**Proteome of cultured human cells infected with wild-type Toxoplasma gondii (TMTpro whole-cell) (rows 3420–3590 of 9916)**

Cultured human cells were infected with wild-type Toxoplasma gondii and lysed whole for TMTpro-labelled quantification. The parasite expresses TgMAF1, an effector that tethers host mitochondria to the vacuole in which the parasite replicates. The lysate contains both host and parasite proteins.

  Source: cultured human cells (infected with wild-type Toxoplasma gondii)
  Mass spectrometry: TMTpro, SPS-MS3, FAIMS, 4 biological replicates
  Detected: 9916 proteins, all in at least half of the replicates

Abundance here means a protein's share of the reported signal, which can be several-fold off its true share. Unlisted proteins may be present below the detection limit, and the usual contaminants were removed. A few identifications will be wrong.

| Rank | Symbol | Name | Matched species | Abundance (ppm) |
| --- | --- | --- | --- | --- |
| 3420 | CRNKL1 | Crooked neck-like protein 1 | Homo sapiens | 47 |
| 3421 | UPF3B | Regulator of nonsense transcripts 3B | Homo sapiens | 47 |
| 3422 | NDUFB1 | NADH dehydrogenase [ubiquinone] 1 beta subcomplex subunit 1 | Homo sapiens | 47 |
| 3423 | TGGT1_203950 | Myb family DNA-binding domain-containing protein | Toxoplasma gondii | 47 |
| 3424 | SEH1L | Nucleoporin SEH1 | Homo sapiens | 47 |
| 3425 | TGGT1_315130 | protein-L-isoaspartate(D-aspartate) O-methyltransferase | Toxoplasma gondii | 47 |
| 3426 | TGGT1_201270 | Uncharacterized protein | Toxoplasma gondii | 47 |
| 3427 | DHX16 | Pre-mRNA-splicing factor ATP-dependent RNA helicase DHX16 | Homo sapiens | 47 |
| 3428 | LSS | Lanosterol synthase | Homo sapiens | 47 |
| 3429 | NAXE | NAD(P)H-hydrate epimerase | Homo sapiens | 47 |
| 3430 | NDUFB3 | NADH dehydrogenase [ubiquinone] 1 beta subcomplex subunit 3 | Homo sapiens | 47 |
| 3431 | SUPT4H1 | Transcription elongation factor SPT4 | Homo sapiens | 47 |
| 3432 | SPTLC1 | Serine palmitoyltransferase 1 | Homo sapiens | 47 |
| 3433 | COPB2 | Coatomer subunit beta' | Homo sapiens | 47 |
| 3434 | DMD | Dystrophin | Homo sapiens | 47 |
| 3435 | POLR2C | DNA-directed RNA polymerase II subunit RPB3 | Homo sapiens | 47 |
| 3436 | TGGT1_232520 | Ribosome production factor 2 homolog | Toxoplasma gondii | 47 |
| 3437 | TGGT1_237250 | GOLD domain-containing protein | Toxoplasma gondii | 47 |
| 3438 | MYC | Myc proto-oncogene protein | Homo sapiens | 47 |
| 3439 | MORC2 | ATPase MORC2 | Homo sapiens | 47 |
| 3440 | TGGT1_211260 | Rhoptry kinase family protein ROP26 (Incomplete catalytic triad) | Toxoplasma gondii | 47 |
| 3441 | RPN2 | Dolichyl-diphosphooligosaccharide--protein glycosyltransferase subunit 2 | Homo sapiens | 46 |
| 3442 | TGGT1_235690 | Uncharacterized protein | Toxoplasma gondii | 46 |
| 3443 | CKS2 | Cyclin-dependent kinases regulatory subunit 2 | Homo sapiens | 46 |
| 3444 | TGGT1_207760 | DnaJ C terminal region domain-containing protein | Toxoplasma gondii | 46 |
| 3445 | SLC25A22 | Mitochondrial glutamate carrier 1 | Homo sapiens | 46 |
| 3446 | COPE | Coatomer subunit epsilon | Homo sapiens | 46 |
| 3447 | TGGT1_204120 | Pre-mRNA splicing factor | Toxoplasma gondii | 46 |
| 3448 | SCO1 | Protein SCO1 homolog, mitochondrial | Homo sapiens | 46 |
| 3449 | DHX29 | ATP-dependent RNA helicase DHX29 | Homo sapiens | 46 |
| 3450 | SCCPDH | Saccharopine dehydrogenase-like oxidoreductase | Homo sapiens | 46 |
| 3451 | LIG1 | DNA ligase 1 | Homo sapiens | 46 |
| 3452 | TGGT1_306220 | WW domain protein | Toxoplasma gondii | 46 |
| 3453 | lipA | Lipoyl synthase, apicoplast | Toxoplasma gondii | 46 |
| 3454 | TGGT1_246220 | LITAF domain-containing protein | Toxoplasma gondii | 46 |
| 3455 | TGGT1_293060 | SPRY domain-containing protein | Toxoplasma gondii | 46 |
| 3456 | DNAJB1 | DnaJ homolog subfamily B member 1 | Homo sapiens | 46 |
| 3457 | MRPS17 | Small ribosomal subunit protein uS17m | Homo sapiens | 46 |
| 3458 | TGGT1_209108 | Uncharacterized protein | Toxoplasma gondii | 46 |
| 3459 | TGGT1_209010 | Elongation factor Ts, mitochondrial | Toxoplasma gondii | 46 |
| 3460 | TGGT1_217480 | Uncharacterized protein | Toxoplasma gondii | 46 |
| 3461 | TGGT1_291810 | Thioredoxin domain-containing protein | Toxoplasma gondii | 46 |
| 3462 | TGGT1_201130 | Rhoptry kinase family protein ROP33 | Toxoplasma gondii | 46 |
| 3463 | TRIO | Triple functional domain protein | Homo sapiens | 46 |
| 3464 | SEC61B | Protein transport protein Sec61 subunit beta | Homo sapiens | 46 |
| 3465 | TMF1 | TATA element modulatory factor | Homo sapiens | 46 |
| 3466 | DNAJC8 | DnaJ homolog subfamily C member 8 | Homo sapiens | 46 |
| 3467 | SPECC1L | Cytospin-A | Homo sapiens | 46 |
| 3468 | LENG8 | Leukocyte receptor cluster member 8 | Homo sapiens | 46 |
| 3469 | LSM7 | U6 snRNA-associated Sm-like protein LSm7 | Homo sapiens | 46 |
| 3470 | STK3 | Serine/threonine-protein kinase 3 | Homo sapiens | 46 |
| 3471 | TGGT1_225870 | Uncharacterized protein | Toxoplasma gondii | 46 |
| 3472 | RPS6KA3 | Ribosomal protein S6 kinase alpha-3 | Homo sapiens | 46 |
| 3473 | ARHGAP21 | Rho GTPase-activating protein 21 | Homo sapiens | 46 |
| 3474 | TGGT1_242790B | Putative trichohyalin | Toxoplasma gondii | 46 |
| 3475 | TACC3 | Transforming acidic coiled-coil-containing protein 3 | Homo sapiens | 46 |
| 3476 | TGGT1_310850 | MYND finger domain-containing protein | Toxoplasma gondii | 45 |
| 3477 | EZH2 | Histone-lysine N-methyltransferase EZH2 | Homo sapiens | 45 |
| 3478 | TGGT1_289210 | Prefoldin subunit protein | Toxoplasma gondii | 45 |
| 3479 | AIMP2 | Aminoacyl tRNA synthase complex-interacting multifunctional protein 2 | Homo sapiens | 45 |
| 3480 | CRYZ | Quinone oxidoreductase | Homo sapiens | 45 |
| 3481 | TGGT1_292190 | U3 snoRNP, related protein | Toxoplasma gondii | 45 |
| 3482 | PEG10 | Retrotransposon-derived protein PEG10 | Homo sapiens | 45 |
| 3483 | CACNA2D1 | Voltage-dependent calcium channel subunit alpha-2/delta-1 | Homo sapiens | 45 |
| 3484 | RAB8A | Ras-related protein Rab-8A | Homo sapiens | 45 |
| 3485 | CLUH | Clustered mitochondria protein homolog | Homo sapiens | 45 |
| 3486 | TGGT1_291140 | CCR4-Not complex component, Not1 protein | Toxoplasma gondii | 45 |
| 3487 | TGGT1_223070 | Uncharacterized protein | Toxoplasma gondii | 45 |
| 3488 | TGGT1_315770 | Cytochrome p450 superfamily protein | Toxoplasma gondii | 45 |
| 3489 | TGGT1_267680 | Microneme protein MIC12 | Toxoplasma gondii | 45 |
| 3490 | TGGT1_258780 | OTU family cysteine protease | Toxoplasma gondii | 45 |
| 3491 | UFD1 | Ubiquitin recognition factor in ER-associated degradation protein 1 | Homo sapiens | 45 |
| 3492 | TGGT1_269900 | WD domain, G-beta repeat-containing protein | Toxoplasma gondii | 45 |
| 3493 | TGGT1_313310 | DnaJ domain-containing protein | Toxoplasma gondii | 45 |
| 3494 | TGGT1_227290 | Histone deacetylase | Toxoplasma gondii | 45 |
| 3495 | MTPAP | Poly(A) RNA polymerase, mitochondrial | Homo sapiens | 45 |
| 3496 | POLD2 | DNA polymerase delta subunit 2 | Homo sapiens | 45 |
| 3497 | TGGT1_308810B | Rhoptry neck protein RON9 | Toxoplasma gondii | 45 |
| 3498 | TXNRD2 | Thioredoxin reductase 2, mitochondrial | Homo sapiens | 45 |
| 3499 | TGGT1_258660 | Rhoptry protein ROP6 | Toxoplasma gondii | 45 |
| 3500 | EIF3F | Eukaryotic translation initiation factor 3 subunit F | Homo sapiens | 45 |
| 3501 | POLR2F | DNA-directed RNA polymerases I, II, and III subunit RPABC2 | Homo sapiens | 45 |
| 3502 | CTSB | Cathepsin B | Homo sapiens | 45 |
| 3503 | DHRS4 | Dehydrogenase/reductase SDR family member 4 | Homo sapiens | 45 |
| 3504 | RFC3 | Replication factor C subunit 3 | Homo sapiens | 45 |
| 3505 | ACSL1 | Long-chain-fatty-acid--CoA ligase 1 | Homo sapiens | 45 |
| 3506 | MRPL20 | Large ribosomal subunit protein bL20m | Homo sapiens | 45 |
| 3507 | TGGT1_313830 | AARP2CN (NUC121) domain-containing protein | Toxoplasma gondii | 45 |
| 3508 | TGGT1_313540 | Transmembrane protein | Toxoplasma gondii | 45 |
| 3509 | TGGT1_231130 | BOS complex subunit NCLN | Toxoplasma gondii | 45 |
| 3510 | PDLIM1 | PDZ and LIM domain protein 1 | Homo sapiens | 45 |
| 3511 | SUGT1 | Protein SGT1 homolog | Homo sapiens | 45 |
| 3512 | CMAS | N-acylneuraminate cytidylyltransferase | Homo sapiens | 45 |
| 3513 | TGGT1_313970 | Phytanoyl-CoA dioxygenase (PhyH) superfamily protein | Toxoplasma gondii | 45 |
| 3514 | DFFA | DNA fragmentation factor subunit alpha | Homo sapiens | 45 |
| 3515 | KPNA1 | Importin subunit alpha-5 | Homo sapiens | 45 |
| 3516 | TGGT1_226580 | Transmembrane protein | Toxoplasma gondii | 45 |
| 3517 | MED4 | Mediator of RNA polymerase II transcription subunit 4 | Homo sapiens | 45 |
| 3518 | TGGT1_252500 | Polo kinase | Toxoplasma gondii | 45 |
| 3519 | IDH3G | Isocitrate dehydrogenase [NAD] subunit gamma, mitochondrial | Homo sapiens | 45 |
| 3520 | TGGT1_319730 | YOU2 family C2C2 zinc finger protein | Toxoplasma gondii | 45 |
| 3521 | FAM98A | Protein FAM98A | Homo sapiens | 45 |
| 3522 | PRKCA | Protein kinase C alpha type | Homo sapiens | 45 |
| 3523 | TGGT1_293320 | Transmembrane protein | Toxoplasma gondii | 45 |
| 3524 | RBM15B | Putative RNA-binding protein 15B | Homo sapiens | 45 |
| 3525 | TGGT1_210830 | non-specific serine/threonine protein kinase | Toxoplasma gondii | 45 |
| 3526 | COPG1 | Coatomer subunit gamma-1 | Homo sapiens | 45 |
| 3527 | TUBB6 | Tubulin beta-6 chain | Homo sapiens | 45 |
| 3528 | YEATS4 | YEATS domain-containing protein 4 | Homo sapiens | 45 |
| 3529 | FRG1 | Protein FRG1 | Homo sapiens | 45 |
| 3530 | TGGT1_318720 | Pyridoxal phosphate homeostasis protein | Toxoplasma gondii | 44 |
| 3531 | STEEP1 | STING ER exit protein | Homo sapiens | 44 |
| 3532 | ME2 | NAD-dependent malic enzyme, mitochondrial | Homo sapiens | 44 |
| 3533 | TGGT1_207830 | MORN repeat-containing protein | Toxoplasma gondii | 44 |
| 3534 | MAT2B | Methionine adenosyltransferase 2 subunit beta | Homo sapiens | 44 |
| 3535 | TGGT1_232060 | Peptidase family T4 protein | Toxoplasma gondii | 44 |
| 3536 | TGGT1_264740 | Transmembrane protein | Toxoplasma gondii | 44 |
| 3537 | JPT2 | Jupiter microtubule associated homolog 2 | Homo sapiens | 44 |
| 3538 | NGDN | Neuroguidin | Homo sapiens | 44 |
| 3539 | TGGT1_224600 | GTP binding protein | Toxoplasma gondii | 44 |
| 3540 | PFAS | Phosphoribosylformylglycinamidine synthase | Homo sapiens | 44 |
| 3541 | TGGT1_233230 | RNA-binding protein 8A family protein | Toxoplasma gondii | 44 |
| 3542 | TGGT1_273920 | Putative aldose reductase | Toxoplasma gondii | 44 |
| 3543 | TGGT1_226690 | Transmembrane protein | Toxoplasma gondii | 44 |
| 3544 | CDO1 | Cysteine dioxygenase type 1 | Homo sapiens | 44 |
| 3545 | METAP1 | Methionine aminopeptidase 1 | Homo sapiens | 44 |
| 3546 | EPHB4 | Ephrin type-B receptor 4 | Homo sapiens | 44 |
| 3547 | TGGT1_268810 | Casein kinase II subunit beta | Toxoplasma gondii | 44 |
| 3548 | TGGT1_270900 | ATPase, AAA family protein | Toxoplasma gondii | 44 |
| 3549 | CDK2 | Cyclin-dependent kinase 2 | Homo sapiens | 44 |
| 3550 | TGGT1_279330 | DEAD/DEAH box helicase family protein | Toxoplasma gondii | 44 |
| 3551 | USP10 | Ubiquitin carboxyl-terminal hydrolase 10 | Homo sapiens | 44 |
| 3552 | TGGT1_203820 | Uncharacterized protein | Toxoplasma gondii | 44 |
| 3553 | TGGT1_215160 | CRAL-TRIO domain-containing protein | Toxoplasma gondii | 44 |
| 3554 | BOLA2 | BolA-like protein 2 | Homo sapiens | 44 |
| 3555 | USF2 | Upstream stimulatory factor 2 | Homo sapiens | 44 |
| 3556 | TGGT1_309390 | Uncharacterized protein | Toxoplasma gondii | 44 |
| 3557 | FLII | Protein flightless-1 homolog | Homo sapiens | 44 |
| 3558 | TGGT1_308950 | Histidine acid phosphatase superfamily protein | Toxoplasma gondii | 44 |
| 3559 | DDX28 | Probable ATP-dependent RNA helicase DDX28 | Homo sapiens | 44 |
| 3560 | RFC5 | Replication factor C subunit 5 | Homo sapiens | 44 |
| 3561 | SRFBP1 | Serum response factor-binding protein 1 | Homo sapiens | 44 |
| 3562 | TGGT1_289190 | Tetratricopeptide repeat-containing protein | Toxoplasma gondii | 44 |
| 3563 | MICU1 | Calcium uptake protein 1, mitochondrial | Homo sapiens | 44 |
| 3564 | TGGT1_290005 | Putative proteasome subunit beta type 1 | Toxoplasma gondii | 44 |
| 3565 | TGGT1_261500 | Hydrolase | Toxoplasma gondii | 44 |
| 3566 | TGGT1_246550 | Aspartyl protease ASP3 | Toxoplasma gondii | 44 |
| 3567 | RPP25 | Ribonuclease P protein subunit p25 | Homo sapiens | 44 |
| 3568 | CPSF3 | Cleavage and polyadenylation specificity factor subunit 3 | Homo sapiens | 44 |
| 3569 | FUNDC2 | FUN14 domain-containing protein 2 | Homo sapiens | 44 |
| 3570 | TGGT1_305800 | 6-pyruvoyltetrahydropterin synthase | Toxoplasma gondii | 44 |
| 3571 | UCK2 | Uridine-cytidine kinase 2 | Homo sapiens | 44 |
| 3572 | LEO1 | RNA polymerase-associated protein LEO1 | Homo sapiens | 43 |
| 3573 | TGGT1_232780 | Uncharacterized protein | Toxoplasma gondii | 43 |
| 3574 | CSTF2 | Cleavage stimulation factor subunit 2 | Homo sapiens | 43 |
| 3575 | TGGT1_209170 | Transmembrane protein | Toxoplasma gondii | 43 |
| 3576 | MRPS18B | Small ribosomal subunit protein mS40 | Homo sapiens | 43 |
| 3577 | CMSS1 | Protein CMSS1 | Homo sapiens | 43 |
| 3578 | IMPDH1 | Inosine-5'-monophosphate dehydrogenase 1 | Homo sapiens | 43 |
| 3579 | MYO6 | Unconventional myosin-VI | Homo sapiens | 43 |
| 3580 | PODXL | Podocalyxin | Homo sapiens | 43 |
| 3581 | TGGT1_233890 | Uncharacterized protein | Toxoplasma gondii | 43 |
| 3582 | LYPLA1 | Acyl-protein thioesterase 1 | Homo sapiens | 43 |
| 3583 | ARFGAP1 | ADP-ribosylation factor GTPase-activating protein 1 | Homo sapiens | 43 |
| 3584 | CRTAP | Cartilage-associated protein | Homo sapiens | 43 |
| 3585 | TGGT1_213310 | Transmembrane protein | Toxoplasma gondii | 43 |
| 3586 | MYCBP | c-Myc-binding protein | Homo sapiens | 43 |
| 3587 | TGGT1_211850 | Uncharacterized protein | Toxoplasma gondii | 43 |
| 3588 | SPAG9 | C-Jun-amino-terminal kinase-interacting protein 4 | Homo sapiens | 43 |
| 3589 | MRPL12 | Large ribosomal subunit protein bL12m | Homo sapiens | 43 |
| 3590 | LYRM4 | LYR motif-containing protein 4 | Homo sapiens | 43 |